**Aedes aegypti 5567500 (39S ribosomal protein L12, mitochondrial) [Q1HQL1]**

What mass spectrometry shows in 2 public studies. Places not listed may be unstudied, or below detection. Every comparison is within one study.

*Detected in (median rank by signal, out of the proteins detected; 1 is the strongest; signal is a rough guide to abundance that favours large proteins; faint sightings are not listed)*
midgut | no. 790 of 2900 (1 study)
testis (Aedes aegypti with Wolbachia pipientis) | no. 900 of 2400 (1 study)

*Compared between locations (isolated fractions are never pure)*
Aedes aegypti | early embryo vs testis | quantified only in testis (n=3)